Epha10, Ephrin type-A receptor 10, Mus musculus [Q8BYG9]

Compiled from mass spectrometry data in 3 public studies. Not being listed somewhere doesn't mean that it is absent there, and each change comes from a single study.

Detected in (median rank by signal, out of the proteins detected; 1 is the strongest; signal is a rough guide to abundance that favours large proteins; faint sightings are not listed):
- cerebrospinal fluid [no. 1100 of 2200 (1 study)]
- cortical GFP-negative cells [no. 2400 of 4700 (1 study)]

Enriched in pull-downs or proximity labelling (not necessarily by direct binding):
- PSD95-TurboID in stratum oriens vs control TurboID — biotinylated proteins captured from hippocampal CA1 of mice — quantified only in Stratum oriens (n=4)
- PSD95-TurboID in stratum radiatum vs control TurboID — biotinylated proteins captured from hippocampal CA1 of mice — quantified only in Stratum radiatum (n=4)

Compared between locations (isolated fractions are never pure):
- GFP-positive interneurons vs GFP-negative cells, both sham — Mus musculus — 2.9× lower (n=6)